**Zbed3 – Zinc finger BED domain-containing protein 3 in Mus musculus**

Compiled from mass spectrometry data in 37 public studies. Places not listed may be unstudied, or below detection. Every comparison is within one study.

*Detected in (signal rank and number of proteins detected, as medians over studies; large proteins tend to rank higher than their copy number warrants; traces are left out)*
oocytes and preimplantation embryos [rank 13 of 2600 (1 study)]
late 2-cell embryo [rank 26 of 5200 (2 studies, 14 to 39)]
late 1-cell embryo [rank 39 of 5200 (2 studies, 25 to 53)]
2-cell embryo [rank 24 of 1800 (2 studies, 23 to 26)]
8-cell embryo [rank 26 of 1900 (4 studies, 18 to 29)]
morula [rank 29 of 2400 (4 studies, 20 to 31)]
4-cell embryo [rank 26 of 1700 (4 studies, 17 to 31)]
MII oocytes [rank 51 of 3800 (4 studies, 41 to 78)]
1-cell embryo [rank 44 of 2000 (2 studies, 39 to 50)]
metaphase II oocytes [rank 50 of 1600 (1 study)]
germinal vesicle oocytes [rank 82 of 3800 (2 studies, 59 to 100)]
oocytes [rank 63 of 2000 (7 studies, 33 to 1900)]
blastocyst [rank 86 of 3100 (4 studies, 69 to 740)]
full-grown oocytes [rank 220 of 3200 (2 studies, 37 to 400)]
mini-oocytes [rank 420 of 6000 (1 study)]
ovary [rank 2200 of 6900 (2 studies, 1800 to 2700)]
cardiac outflow tract [rank 2800 of 6200 (1 study)]
neural progenitor cells [rank 2800 of 6300 (1 study)]
glomerulus [rank 3300 of 6300 (1 study)]
blood progenitor cells [rank 3900 of 8300 (1 study)]
embryonic fibroblasts [rank 3600 of 6900 (3 studies, 2200 to 3900)]
neuroblastoma tumor [rank 5300 of 8200 (2 studies, 3700 to 7000)]
retina [rank 5200 of 7700 (1 study)]
spinal cord stem cell cultures [rank 5400 of 7700 (1 study)]

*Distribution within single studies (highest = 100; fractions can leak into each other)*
2-cell embryo 100, 8-cell embryo 93, 4-cell embryo 87, morula 75, down to blastocyst 23
late 2-cell embryo 100, 4-cell embryo 85, morula 74, 8-cell embryo 70, down to blastocyst 21

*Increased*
TLR9 ligand added vs none, in Rock1 knockout B cells stimulated with anti-IgM and anti-CD40 — splenic CD23+ B cells from mice, purified and stimulated in vitro — 1.4x (n=4)
untreated culture for 12 h vs 0 h — cultured early preimplantation embryos of mice — 2.2x (n=2)
late 2-cell embryo vs late 1-cell embryo — mouse oocytes and preimplantation embryos — 1.6x (n=3)
postnatal day 5 vs day 2 — oocytes isolated from mouse ovaries — 29x (n=6)
postnatal day 10 vs day 5 — oocytes isolated from mouse ovaries — 1.8x (n=6)
round spermatids vs late diplotene spermatocytes — sorted male germ cells from mouse testis — 1.7x (n=3)

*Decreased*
blastocyst vs full-grown oocyte — blastocysts from C57BL/6J female x PWK/PhJ male mice, cultured in vitro from 8-cell embryos vs full-grown oocytes of C57BL/6J female mice — 17x (n=2)
cycloheximide (12 h) vs untreated (12 h) — cultured early preimplantation embryos of mice — 1.6x (n=2)
IgE and IL-4 vs untreated — cultured primary mouse mast cells — quantified only in untreated (n=4)
IgE and IL-33 vs untreated — cultured primary mouse mast cells — quantified only in untreated (n=4)
IgE, IL-4 and IL-33 vs untreated — cultured primary mouse mast cells — quantified only in untreated (n=4)
Tle6 homozygous knockout vs Tle6 heterozygous — germinal vesicle oocytes of Tle6 mutant mice — 11x (n=3)

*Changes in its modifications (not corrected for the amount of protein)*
S168 phosphorylation (Q9D0L1): high KCl (56 mM, 5 min) vs low KCl (5.6 mM, 5 min) — cultured hippocampal neurons from mouse embryos (DIV21) — 2x higher (n=4)
S191 phosphorylation (Q9D0L1): TNF vs untreated, both insulin-stimulated — mouse 3T3-L1 adipocytes differentiated in culture — 1.9x higher (n=4)
S191 phosphorylation (Q9D0L1): HBSS starvation (1 h) vs fed DMEM, in ULK1-re-expressing cells — ULK1/ULK2 double knockout mouse embryonic fibroblasts — 1.6x higher (n=5)
S201 phosphorylation (Q9D0L1): insulin (100 nM, 10 min) vs no insulin, in control cells — mouse 3T3-L1 adipocytes differentiated in culture — 2x higher (n=6)
S201 phosphorylation (Q9D0L1): insulin (100 nM, 10 min) vs no insulin, in TNF-treated cells — mouse 3T3-L1 adipocytes differentiated in culture — 1.8x higher (n=4)
S201 phosphorylation (Q9D0L1): insulin (100 nM, 10 min) vs no insulin, in MPQ-treated cells — mouse 3T3-L1 adipocytes differentiated in culture — 3x higher (n=4)
S201 phosphorylation (Q9D0L1): chronic insulin vs untreated, both insulin-stimulated — mouse 3T3-L1 adipocytes differentiated in culture — 2.1x lower (n=4)
S201 phosphorylation (Q9D0L1): Ybx1 shRNA knockdown vs non-targeting shRNA — mouse Ba/F3 pro-B cells expressing JAK2 V617F — 1.7x higher (n=4)